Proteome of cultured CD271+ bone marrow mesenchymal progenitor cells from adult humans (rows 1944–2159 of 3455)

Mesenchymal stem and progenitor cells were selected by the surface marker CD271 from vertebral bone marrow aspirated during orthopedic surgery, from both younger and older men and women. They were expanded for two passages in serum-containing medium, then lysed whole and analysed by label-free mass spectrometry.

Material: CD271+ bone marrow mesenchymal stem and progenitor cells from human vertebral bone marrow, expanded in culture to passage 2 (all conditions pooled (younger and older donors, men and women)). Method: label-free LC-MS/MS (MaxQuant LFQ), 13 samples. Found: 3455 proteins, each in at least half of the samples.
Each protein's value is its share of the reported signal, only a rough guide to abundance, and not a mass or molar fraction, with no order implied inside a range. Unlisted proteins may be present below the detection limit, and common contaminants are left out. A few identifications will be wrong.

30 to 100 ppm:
* AARSD1, Alanyl-tRNA editing protein Aarsd1
* ABCD3, ATP-binding cassette sub-family D member 3
* ABCF3, ATP-binding cassette sub-family F member 3
* ACOT13, Acyl-coenzyme A thioesterase 13
* ACSL1, Long-chain-fatty-acid--CoA ligase 1
* ACTR10, Actin-related protein 10
* AFAP1, Actin filament-associated protein 1
* AGFG1, Arf-GAP domain and FG repeat-containing protein 1
* AK3, GTP:AMP phosphotransferase AK3, mitochondrial
* AKT1, RAC-alpha serine/threonine-protein kinase
* ALDH1L1, Cytosolic 10-formyltetrahydrofolate dehydrogenase
* ALG2, Alpha-1,3/1,6-mannosyltransferase ALG2
* ANTXR1, Anthrax toxin receptor 1
* AP1S1, AP-1 complex subunit sigma-1A
* ARFIP1, Arfaptin-1
* ARL6IP1, ADP-ribosylation factor-like protein 6-interacting protein 1
* ATP6V0A1, V-type proton ATPase 116 kDa subunit a 1
* B4GALT1, Beta-1,4-galactosyltransferase 1
* BCAS2, Pre-mRNA-splicing factor SPF27
* BCCIP, BRCA2 and CDKN1A-interacting protein
* BZW2, eIF5-mimic protein 1
* C1orf198, Uncharacterized protein C1orf198
* CAB39, Calcium-binding protein 39
* CAP2, Adenylyl cyclase-associated protein 2
* CASP4, Caspase-4
* CCAR1, Cell division cycle and apoptosis regulator protein 1
* CCDC47, PAT complex subunit CCDC47
* CDC42EP3, Cdc42 effector protein 3
* CELF1, CUGBP Elav-like family member 1
* CEP170, Centrosomal protein of 170 kDa
* CETN2, Centrin-2
* CHD4, Chromodomain-helicase-DNA-binding protein 4
* CHMP6, Charged multivesicular body protein 6
* CLIP1, CAP-Gly domain-containing linker protein 1
* CMAS, N-acylneuraminate cytidylyltransferase
* COG3, Conserved oligomeric Golgi complex subunit 3
* COMMD4, COMM domain-containing protein 4
* COX20, Cytochrome c oxidase assembly protein COX20, mitochondrial
* CPD, Carboxypeptidase D
* CRYZL1, Quinone oxidoreductase-like protein 1
* CSK, Tyrosine-protein kinase CSK
* CSNK2A2, Casein kinase II subunit alpha'
* CSPG4, Chondroitin sulfate proteoglycan 4
* CUL3, Cullin-3
* CYP20A1, Cytochrome P450 20A1
* DAG1, Dystroglycan 1
* DAP3, Small ribosomal subunit protein mS29
* DCK, Deoxycytidine kinase
* DCTN3, Dynactin subunit 3
* DCUN1D1, DCN1-like protein 1
* DDR2, Discoidin domain-containing receptor 2
* DDX42, ATP-dependent RNA helicase DDX42
* DKC1, H/ACA ribonucleoprotein complex subunit DKC1
* DNAJC11, DnaJ homolog subfamily C member 11
* DNAJC7, DnaJ homolog subfamily C member 7
* DNAJC9, DnaJ homolog subfamily C member 9
* DNPEP, Aspartyl aminopeptidase
* DRG2, Developmentally-regulated GTP-binding protein 2
* DYM, Dymeclin
* ECHDC1, Ethylmalonyl-CoA decarboxylase
* EFHD2, EF-hand domain-containing protein D2
* ELMO2, Engulfment and cell motility protein 2
* EMC1, ER membrane protein complex subunit 1
* EPHA2, Ephrin type-A receptor 2
* EPS15L1, Epidermal growth factor receptor substrate 15-like 1
* EXOC1, Exocyst complex component 1
* FAHD1, Oxaloacetate tautomerase FAHD1, mitochondrial
* FAM50A, Protein FAM50A
* FLOT1, Flotillin-1
* FNTA, Protein farnesyltransferase/geranylgeranyltransferase type-1 subunit alpha
* GAMT, Guanidinoacetate N-methyltransferase
* GCLM, Glutamate--cysteine ligase regulatory subunit
* GCSH, Glycine cleavage system H protein, mitochondrial
* GFM1, Elongation factor G, mitochondrial
* GLTP, Glycolipid transfer protein
* GNAQ, Guanine nucleotide-binding protein G(q) subunit alpha
* GNG5, Guanine nucleotide-binding protein G(I)/G(S)/G(O) subunit gamma-5
* GOLGA3, Golgin subfamily A member 3
* GPHN, Gephyrin
* GRWD1, Glutamate-rich WD repeat-containing protein 1
* GSDME, Gasdermin-E
* GSK3B, Glycogen synthase kinase-3 beta
* GSTT2B/GSTT2, Glutathione S-transferase theta-2B
* GTF2F1, General transcription factor IIF subunit 1
* HINT2, Adenosine 5'-monophosphoramidase HINT2
* HIP1, Huntingtin-interacting protein 1
* HMGB3, High mobility group protein B3
* HSDL2, Hydroxysteroid dehydrogenase-like protein 2
* HSPBP1, Hsp70-binding protein 1
* IARS2, Isoleucine--tRNA ligase, mitochondrial
* IDI1, Isopentenyl-diphosphate Delta-isomerase 1
* IGFBP4, Insulin-like growth factor-binding protein 4
* KDELR2, ER lumen protein-retaining receptor 2
* LETM1, Mitochondrial proton/calcium exchanger protein
* LMF2, Lipase maturation factor 2
* LYPLAL1, Lysophospholipase-like protein 1
* LZIC, Protein LZIC
* MAP2K4, Dual specificity mitogen-activated protein kinase kinase 4
* MAP4K4, Mitogen-activated protein kinase kinase kinase kinase 4
* MOB4, MOB-like protein phocein
* MRPL11, Large ribosomal subunit protein uL11m
* MRPL47, Large ribosomal subunit protein uL29m
* MRTO4, mRNA turnover protein 4 homolog
* MSH6, DNA mismatch repair protein Msh6
* MTA1, Metastasis-associated protein MTA1
* MTOR, Serine/threonine-protein kinase mTOR
* MYO6, Unconventional myosin-VI
* NCBP1, Nuclear cap-binding protein subunit 1
* NDRG3, Protein NDRG3
* NDUFA13, NADH dehydrogenase [ubiquinone] 1 alpha subcomplex subunit 13
* NDUFA2, NADH dehydrogenase [ubiquinone] 1 alpha subcomplex subunit 2
* NDUFA8, NADH dehydrogenase [ubiquinone] 1 alpha subcomplex subunit 8
* NDUFA9, NADH dehydrogenase [ubiquinone] 1 alpha subcomplex subunit 9, mitochondrial
* NDUFV2, NADH dehydrogenase [ubiquinone] flavoprotein 2, mitochondrial
* NECAP2, Adaptin ear-binding coat-associated protein 2
* NHLRC2, NHL repeat-containing protein 2
* NOC2L, Nucleolar complex protein 2 homolog
* NOLC1, Nucleolar and coiled-body phosphoprotein 1
* NOP56, Nucleolar protein 56
* NTMT1, N-terminal Xaa-Pro-Lys N-methyltransferase 1
* NUBP2, Cytosolic Fe-S cluster assembly factor NUBP2
* NUDCD2, NudC domain-containing protein 2
* NUDCD3, NudC domain-containing protein 3
* NUFIP2, FMR1-interacting protein NUFIP2
* NUP133, Nuclear pore complex protein Nup133
* NUP205, Nuclear pore complex protein Nup205
* OCIAD1, OCIA domain-containing protein 1
* PELP1, Proline-, glutamic acid- and leucine-rich protein 1
* PGP, Glycerol-3-phosphate phosphatase
* PHF5A, PHD finger-like domain-containing protein 5A
* PI4K2A, Phosphatidylinositol 4-kinase type 2-alpha
* PMPCA, Mitochondrial-processing peptidase subunit alpha
* POFUT2, GDP-fucose protein O-fucosyltransferase 2
* PPID, Peptidyl-prolyl cis-trans isomerase D
* PPIE, Peptidyl-prolyl cis-trans isomerase E
* PPIH, Peptidyl-prolyl cis-trans isomerase H
* PPIL1, Peptidyl-prolyl cis-trans isomerase-like 1
* PRPF4, U4/U6 small nuclear ribonucleoprotein Prp4
* PRRX1, Paired mesoderm homeobox protein 1
* PSIP1, PC4 and SFRS1-interacting protein
* PSMG1, Proteasome assembly chaperone 1
* PTP4A2, Protein tyrosine phosphatase type IVA 2
* PTPN11, Tyrosine-protein phosphatase non-receptor type 11
* PTPN12, Tyrosine-protein phosphatase non-receptor type 12
* Q6ZSR9, Uncharacterized protein FLJ45252
* RAB3GAP2, Rab3 GTPase-activating protein non-catalytic subunit
* RAB8A, Ras-related protein Rab-8A
* RABGGTA, Geranylgeranyl transferase type-2 subunit alpha
* RANBP2, E3 SUMO-protein ligase RanBP2
* RANBP3, Ran-binding protein 3
* RBBP9, Serine hydrolase RBBP9
* RBFOX2/RBFOX1, RNA binding protein fox-1 homolog 2
* RBMS2, RNA-binding motif, single-stranded-interacting protein 2
* RDH11, Retinol dehydrogenase 11
* RELA, Transcription factor p65
* RINT1, RAD50-interacting protein 1
* RIPK1, Receptor-interacting serine/threonine-protein kinase 1
* RMDN1, Regulator of microtubule dynamics protein 1
* ROCK1, Rho-associated protein kinase 1
* RPA1, Replication protein A 70 kDa DNA-binding subunit
* RPL7L1, Ribosomal protein uL30-like
* RWDD1, RWD domain-containing protein 1
* SCAMP2, Secretory carrier-associated membrane protein 2
* SCOC, Short coiled-coil protein
* SDF2L1, Stromal cell-derived factor 2-like protein 1
* SEC23B, Protein transport protein Sec23B
* SEC24B, Protein transport protein Sec24B
* SEC63, Translocation protein SEC63 homolog
* SEL1L, Protein sel-1 homolog 1
* SERPINB1, Leukocyte elastase inhibitor
* SETD7, Histone-lysine N-methyltransferase SETD7
* SF3B5, Splicing factor 3B subunit 5
* SLC35B2, Adenosine 3'-phospho 5'-phosphosulfate transporter 1
* SLK, STE20-like serine/threonine-protein kinase
* SMARCC2, SWI/SNF complex subunit SMARCC2
* SNTB2, Beta-2-syntrophin
* SNW1, SNW domain-containing protein 1
* SORBS3, Vinexin
* SRRM1, Serine/arginine repetitive matrix protein 1
* SRSF11, Serine/arginine-rich splicing factor 11
* STAT6, Signal transducer and activator of transcription 6
* STC2, Stanniocalcin-2
* STT3B, Dolichyl-diphosphooligosaccharide--protein glycosyltransferase subunit STT3B
* SUCLA2, Succinate--CoA ligase [ADP-forming] subunit beta, mitochondrial
* TBC1D15, TBC1 domain family member 15
* TBC1D2, TBC1 domain family member 2A
* TBCE, Tubulin-specific chaperone E
* TECR, Very-long-chain enoyl-CoA reductase
* TIMM44, Mitochondrial import inner membrane translocase subunit TIM44
* TIMM9, Mitochondrial import inner membrane translocase subunit Tim9
* TIPRL, TIP41-like protein
* TMEM14C, Transmembrane protein 14C
* TMEM87A, Transmembrane protein 87A
* TNS3, Tensin-3
* TOMM6, Mitochondrial import receptor subunit TOM6 homolog
* TOR1A, Torsin-1A
* TOR1AIP2, Torsin-1A-interacting protein 2
* TP53BP1, TP53-binding protein 1
* TRAPPC3, Trafficking protein particle complex subunit 3
* TRIM32, E3 ubiquitin-protein ligase TRIM32
* TRIOBP, TRIO and F-actin-binding protein
* TSG101, Tumor susceptibility gene 101 protein
* TTC39B, Tetratricopeptide repeat protein 39B
* UBE2H, Ubiquitin-conjugating enzyme E2 H
* UBE2Z, Ubiquitin-conjugating enzyme E2 Z
* UBFD1, Ubiquitin domain-containing protein UBFD1
* UCHL5, Ubiquitin carboxyl-terminal hydrolase isozyme L5
* VMP1, Vacuole membrane protein 1
* VPS13A, Intermembrane lipid transfer protein VPS13A
* VPS13C, Intermembrane lipid transfer protein VPS13C
* WASHC4, WASH complex subunit 4
* YIF1B, Protein YIF1B
* YTHDF2, YTH domain-containing family protein 2
* ZC3H15, Zinc finger CCCH domain-containing protein 15
* ZC3HAV1, Zinc finger CCCH-type antiviral protein 1
* ZMPSTE24, CAAX prenyl protease 1 homolog